Title: Rattus norvegicus Nde1 – Nuclear distribution protein nudE homolog 1

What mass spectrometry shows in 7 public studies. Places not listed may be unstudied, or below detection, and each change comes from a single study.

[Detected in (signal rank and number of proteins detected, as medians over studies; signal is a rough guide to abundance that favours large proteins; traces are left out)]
- heart — #2100 of 4000 (5 studies, 630 to 3500)
- left ventricle — #3100 of 5400 (1 study)
- right ventricle — #3300 of 5300 (1 study)
- right atrium — #3600 of 5700 (1 study)
- left atrium — #3600 of 5600 (1 study)

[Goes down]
- 3 h after oleic acid vs before treatment — lung tissue of rats — 1.5x (n=3)